Bos taurus Eukaryotic translation initiation factor 6 (EIF6)

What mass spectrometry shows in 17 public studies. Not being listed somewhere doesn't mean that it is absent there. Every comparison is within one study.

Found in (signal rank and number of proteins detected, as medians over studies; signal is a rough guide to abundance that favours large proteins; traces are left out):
rumen wall | #210 of 560 (1 study)
myoblasts | #780 of 4800 (1 study)
liver | #400 of 720 (1 study)
submandibular gland | #900 of 3100 (1 study)
rumen epithelium | #1100 of 3000 (1 study)
corpus luteum | #830 of 1700 (1 study)
kidney | #1500 of 5200 (1 study)
cumulus cells | #990 of 2100 (1 study)
sperm | #900 of 1700 (3 studies, 900 to 1100)
granulosa cells | #1500 of 4100 (1 study)
testis | #1600 of 4400 (1 study)
anterior pituitary | #1600 of 3800 (1 study)
blastocyst | #1500 of 2300 (1 study)
MDBK cells | #1700 of 3100 (1 study)
MDBK cells (Bos taurus with Caprine alphaherpesvirus 1) | #1700 of 3100 (1 study)
arcuate nucleus | #2400 of 4300 (1 study)

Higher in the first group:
small extracellular vesicles isolated by ultracentrifugation from foetal bovine serum; heat inactivation after EV depletion vs no heat inactivation: 1.9-fold (n=3)
small extracellular vesicles isolated by ultracentrifugation from foetal bovine serum; heat inactivation after EV depletion vs heat inactivation before EV depletion: 1.4-fold (n=3)